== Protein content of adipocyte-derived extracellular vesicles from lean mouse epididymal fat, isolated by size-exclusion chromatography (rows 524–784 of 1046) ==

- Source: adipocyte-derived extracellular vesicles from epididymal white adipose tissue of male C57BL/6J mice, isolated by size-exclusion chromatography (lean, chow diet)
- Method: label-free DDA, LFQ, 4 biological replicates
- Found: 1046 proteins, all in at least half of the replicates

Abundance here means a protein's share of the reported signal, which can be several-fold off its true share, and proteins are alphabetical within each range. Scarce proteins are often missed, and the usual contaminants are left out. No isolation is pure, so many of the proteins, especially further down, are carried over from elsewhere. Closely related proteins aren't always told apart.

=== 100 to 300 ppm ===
- Abcb1a/Abcb1b, ATP-dependent translocase ABCB1
- Blmh, Bleomycin hydrolase
- Cept1, Choline/ethanolaminephosphotransferase 1
- Cisd1, CDGSH iron-sulfur domain-containing protein 1
- Col4a2, Collagen alpha-2(IV) chain
- Copb1, Coatomer subunit beta
- Cox7a2, Cytochrome c oxidase subunit 7A2, mitochondrial
- Egfr, Epidermal growth factor receptor
- Ehd1, EH domain-containing protein 1
- Emc3, ER membrane protein complex subunit 3
- Erlin1, Erlin-1
- Esyt2, Extended synaptotagmin-2
- Extl3, Exostosin-like 3
- Fmo5, Flavin-containing monooxygenase 5
- Fn1, Fibronectin
- Gnai2, Guanine nucleotide-binding protein G(i) subunit alpha-2
- Gpc4, Glypican-4
- Htatip2, Protein HTATIP2
- Itgb5, Integrin beta-5
- Jchain, Immunoglobulin J chain
- Manf, Mesencephalic astrocyte-derived neurotrophic factor
- Maoa, Amine oxidase [flavin-containing] A
- Myh10, Myosin-10
- Ndufs3, NADH dehydrogenase [ubiquinone] iron-sulfur protein 3, mitochondrial
- Ndufs6, NADH dehydrogenase [ubiquinone] iron-sulfur protein 6, mitochondrial
- Plin4, Perilipin-4
- Pm20d1, N-fatty-acyl-amino acid synthase/hydrolase PM20D1
- Ppia, Peptidyl-prolyl cis-trans isomerase A
- Prdx6, Peroxiredoxin-6
- Psmb3, Proteasome subunit beta type-3
- Rpl32, Large ribosomal subunit protein eL32
- Slc25a3, Solute carrier family 25 member 3
- Spcs3, Signal peptidase complex subunit 3
- Tgm2, Protein-glutamine gamma-glutamyltransferase 2
- Tmx2, Thioredoxin-related transmembrane protein 2
- Trappc8, Trafficking protein particle complex 8
- Vat1, Synaptic vesicle membrane protein VAT-1 homolog
- Vcp, Transitional endoplasmic reticulum ATPase
- Wls, Protein wntless homolog
- Ywhag, 14-3-3 protein gamma

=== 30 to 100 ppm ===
- Abca1, Phospholipid-transporting ATPase ABCA1
- Acadl, Long-chain specific acyl-CoA dehydrogenase, mitochondrial
- Acly, ATP-citrate synthase
- Aco2, Aconitate hydratase, mitochondrial
- Actr3, Actin-related protein 3
- Adam10, Disintegrin and metalloproteinase domain-containing protein 10
- Adh1, Alcohol dehydrogenase 1
- Agrn, Agrin
- Agt, Angiotensinogen
- Ak2, Adenylate kinase 2, mitochondrial
- Alad, Delta-aminolevulinic acid dehydratase
- Aldh3b1, Aldehyde dehydrogenase family 3 member B1
- Amy1, Alpha-amylase 1
- Ap1b1, AP-1 complex subunit beta-1
- Ap2m1, AP-2 complex subunit mu
- App, Amyloid-beta precursor protein
- Arf4, ADP-ribosylation factor 4
- Arpc1b, Actin-related protein 2/3 complex subunit 1B
- Arpc2, Actin-related protein 2/3 complex subunit 2
- Asl, Argininosuccinate lyase
- Atp13a1, Endoplasmic reticulum transmembrane helix translocase
- Atp2a3, Sarcoplasmic/endoplasmic reticulum calcium ATPase 3
- Atp2b1, Plasma membrane calcium-transporting ATPase 1
- Atp5pb, ATP synthase peripheral stalk subunit b, mitochondrial
- Atp5pf, ATP synthase peripheral stalk subunit F6, mitochondrial
- Atp5po, ATP synthase peripheral stalk subunit OSCP, mitochondrial
- Atp6v1c1, V-type proton ATPase subunit C 1
- Atp6v1f, V-type proton ATPase subunit F
- Atp7a, Copper-transporting ATPase 1
- B3glct, Beta-1,3-glucosyltransferase
- Blvrb, Flavin reductase (NADPH)
- Bmper, BMP-binding endothelial regulator protein
- Bpnt2, Golgi-resident adenosine 3',5'-bisphosphate 3'-phosphatase
- Bri3bp, BRI3-binding protein
- Bst2, Bone marrow stromal antigen 2
- C1qtnf9, Complement C1q and tumor necrosis factor-related protein 9
- Cant1, Soluble calcium-activated nucleotidase 1
- Capn2, Calpain-2 catalytic subunit
- Ccdc80, Coiled-coil domain-containing protein 80
- Cct7, T-complex protein 1 subunit eta
- Cd14, Monocyte differentiation antigen CD14
- Cd151, CD151 antigen
- Cd163, Scavenger receptor cysteine-rich type 1 protein M130
- Cd180, CD180 antigen
- Cd200, OX-2 membrane glycoprotein
- Cd44, CD44 antigen
- Chdh, Choline dehydrogenase, mitochondrial
- Chpt1, Cholinephosphotransferase 1
- Ckap4, Cytoskeleton-associated protein 4
- Clptm1, Putative lipid scramblase CLPTM1
- Clta, Clathrin light chain A
- Clu, Clusterin
- Cnpy4, Protein canopy homolog 4
- Cntfr, Ciliary neurotrophic factor receptor subunit alpha
- Col4a5
- Comt, Catechol O-methyltransferase
- Cox5a, Cytochrome c oxidase subunit 5A, mitochondrial
- Crisp1, Cysteine-rich secretory protein 1
- Crtap, Cartilage-associated protein
- Cs, Citrate synthase, mitochondrial
- Cstb, Cystatin-B
- Cxadr, Coxsackievirus and adenovirus receptor homolog
- Cyc1, Cytochrome c1, heme protein, mitochondrial
- Daglb, Diacylglycerol lipase-beta
- Dcn, Decorin
- Ddb1, DNA damage-binding protein 1
- Des, Desmin
- Dnajc3, DnaJ homolog subfamily C member 3
- Dpm3, Dolichol-phosphate mannosyltransferase subunit 3
- Dsp, Desmoplakin
- Eef2, Elongation factor 2
- Eftud2, 116 kDa U5 small nuclear ribonucleoprotein component
- Emc7, Endoplasmic reticulum membrane protein complex subunit 7
- Epb41l2, Band 4.1-like protein 2
- Etfa, Electron transfer flavoprotein subunit alpha, mitochondrial
- Etfdh, Electron transfer flavoprotein-ubiquinone oxidoreductase, mitochondrial
- Fam234a, Protein FAM234A
- Fam241a, Uncharacterized protein FAM241A
- Flna, Filamin-A
- Flot1, Flotillin-1
- Fut8, Alpha-(1,6)-fucosyltransferase
- Gde1, Glycerophosphodiester phosphodiesterase 1
- Gdi2, Rab GDP dissociation inhibitor beta
- Get3, ATPase GET3
- Glul, Glutamine synthetase
- Gna13, Guanine nucleotide-binding protein subunit alpha-13
- Gnai3, Guanine nucleotide-binding protein G(i) subunit alpha-3
- Golt1b, Vesicle transport protein GOT1B
- Gpaa1, GPI-anchor transamidase component GPAA1
- Gpat4, Glycerol-3-phosphate acyltransferase 4
- Gpi, Glucose-6-phosphate isomerase
- Gpx7, Glutathione peroxidase 7
- Gsta3, Glutathione S-transferase A3
- Gstm2/Gstm7, Glutathione S-transferase Mu 2
- Gstp1/Gstp2, Glutathione S-transferase P 1
- H3c2, Histone H3.2
- Hadha, Trifunctional enzyme subunit alpha, mitochondrial
- Hapln3, Hyaluronan and proteoglycan link protein 3
- Heph, Hephaestin
- Hexb, Beta-hexosaminidase subunit beta
- Hk2, Hexokinase-2
- Hsp90aa1, Heat shock protein HSP 90-alpha
- Hspb1, Heat shock protein beta-1
- Htra1, Serine protease HTRA1
- Idh1, Isocitrate dehydrogenase [NADP] cytoplasmic
- Ighv1-31, Ig heavy chain V region AC38 205.12
- Ilvbl, 2-hydroxyacyl-CoA lyase 2
- Inmt, Indolethylamine N-methyltransferase
- Insr, Insulin receptor
- Iqgap1, Ras GTPase-activating-like protein IQGAP1
- Itga1, Integrin alpha-1
- Itgam, Integrin alpha-M
- Itgb2, Integrin beta-2
- Itm2b, Integral membrane protein 2B
- Itpr1, Inositol 1,4,5-trisphosphate-gated calcium channel ITPR1
- Jup, Junction plakoglobin
- Krt19, Keratin, type I cytoskeletal 19
- Lclat1, Lysocardiolipin acyltransferase 1
- Lgals3, Galectin-3
- Lrrn4, Leucine-rich repeat neuronal protein 4
- Masp2, Mannan-binding lectin serine protease 2
- Mdh2, Malate dehydrogenase, mitochondrial
- Me1, NADP-dependent malic enzyme
- Mgat2, Alpha-1,6-mannosyl-glycoprotein 2-beta-N-acetylglucosaminyltransferase
- Mme, Neprilysin
- Mogs, Mannosyl-oligosaccharide glucosidase
- Mtco2, Cytochrome c oxidase subunit 2
- Mydgf, Myeloid-derived growth factor
- Myl9, Myosin regulatory light polypeptide 9
- Nagpa, N-acetylglucosamine-1-phosphodiester alpha-N-acetylglucosaminidase
- Nap1l1, Nucleosome assembly protein 1-like 1
- Ncstn, Nicastrin
- Ndufa2, NADH dehydrogenase [ubiquinone] 1 alpha subcomplex subunit 2
- Ndufa8, NADH dehydrogenase [ubiquinone] 1 alpha subcomplex subunit 8
- Ndufc2, NADH dehydrogenase [ubiquinone] 1 subunit C2
- Ndufs1, NADH-ubiquinone oxidoreductase 75 kDa subunit, mitochondrial
- Ndufv1, NADH dehydrogenase [ubiquinone] flavoprotein 1, mitochondrial
- Nedd4, E3 ubiquitin-protein ligase NEDD4
- Nherf1, Na(+)/H(+) exchange regulatory cofactor NHE-RF1
- Npm1, Nucleophosmin
- Nsdhl, Sterol-4-alpha-carboxylate 3-dehydrogenase, decarboxylating
- P3h1, Prolyl 3-hydroxylase 1
- Pabpc1, Polyadenylate-binding protein 1
- Pcca, Propionyl-CoA carboxylase alpha chain, mitochondrial
- Pdcd6, Programmed cell death protein 6
- Pdcd6ip, Programmed cell death 6-interacting protein
- Pgam1, Phosphoglycerate mutase 1
- Pgd, 6-phosphogluconate dehydrogenase, decarboxylating
- Pi4k2a, Phosphatidylinositol 4-kinase type 2-alpha
- Plscr3, Phospholipid scramblase 3
- Plxdc2, Plexin domain-containing protein 2
- Plxnb2, Plexin-B2
- Pnpla2, Patatin-like phospholipase domain-containing protein 2
- Postn, Periostin
- Ppic, Peptidyl-prolyl cis-trans isomerase C
- Ppp2r1a, Serine/threonine-protein phosphatase 2A 65 kDa regulatory subunit A alpha isoform
- Psmd3, 26S proteasome non-ATPase regulatory subunit 3
- Pura, Transcriptional activator protein Pur-alpha
- Pvr, Poliovirus receptor
- Pygb/Pygm, Glycogen phosphorylase, brain form
- Rab14, Ras-related protein Rab-14
- Rab18, Ras-related protein Rab-18
- Rab7a, Ras-related protein Rab-7a
- Ralb, Ras-related protein Ral-B
- Retn, Resistin
- Rpl10/Rpl10l, Large ribosomal subunit protein uL16
- Rpl21, Large ribosomal subunit protein eL21
- Rpl26, Large ribosomal subunit protein uL24
- Rpl34, Large ribosomal subunit protein eL34
- Rpl35, Large ribosomal subunit protein uL29
- Rps15a, Small ribosomal subunit protein uS8
- Rras2, Ras-related protein R-Ras2
- S100a16, Protein S100-A16
- Sccpdh, Saccharopine dehydrogenase-like oxidoreductase
- Scn7a, Sodium channel protein type 7 subunit alpha
- Sdcbp, Syntenin-1
- Sec22b, Vesicle-trafficking protein SEC22b
- Sec63, Translocation protein SEC63 homolog
- Sel1l, Protein sel-1 homolog 1
- Selenbp1/Selenbp2, Methanethiol oxidase
- Septin7, Septin-7
- Serpina1b, Alpha-1-antitrypsin 1-2
- Sfxn1, Sideroflexin-1
- Siglec1, Sialoadhesin
- Sirpa, Tyrosine-protein phosphatase non-receptor type substrate 1
- Slc25a10, Mitochondrial dicarboxylate carrier
- Slc38a10, Solute carrier family 38 member 10
- Slc44a2, Choline transporter-like protein 2
- Slc4a1, Band 3 anion transport protein
- Smpd2, Sphingomyelin phosphodiesterase 2
- Snap23, Synaptosomal-associated protein 23
- Sod3, Extracellular superoxide dismutase [Cu-Zn]
- Sppl2a, Signal peptide peptidase-like 2A
- Stx2, Syntaxin-2
- Sumf2, Inactive C-alpha-formylglycine-generating enzyme 2
- Sun2, SUN domain-containing protein 2
- Svs2
- Tep1, Telomerase protein component 1
- Tinagl1, Tubulointerstitial nephritis antigen-like
- Tkt, Transketolase
- Tlcd1, TLC domain-containing protein 1
- Tm9sf1, Transmembrane 9 superfamily member 1
- Tmed1, Transmembrane emp24 domain-containing protein 1
- Tmem120a, Transmembrane protein 120A
- Tor1a, Torsin-1A
- Tor1aip1, Torsin-1A-interacting protein 1
- Tpm2, Tropomyosin beta chain
- Tpp2, Tripeptidyl-peptidase 2
- Trappc11, Trafficking protein particle complex subunit 11
- Trappc4, Trafficking protein particle complex subunit 4
- Trappc5, Trafficking protein particle complex subunit 5
- Trappc6b, Trafficking protein particle complex subunit 6B
- Vapa, Vesicle-associated membrane protein-associated protein A
- Vcl, Vinculin
- Vps13c, Intermembrane lipid transfer protein VPS13C
- Vps26a, Vacuolar protein sorting-associated protein 26A
- Yif1a, Protein YIF1A
- Yipf1, Protein YIPF1
- Yipf6, Protein YIPF6
- Ywhab, 14-3-3 protein beta/alpha
- Ywhaq, 14-3-3 protein theta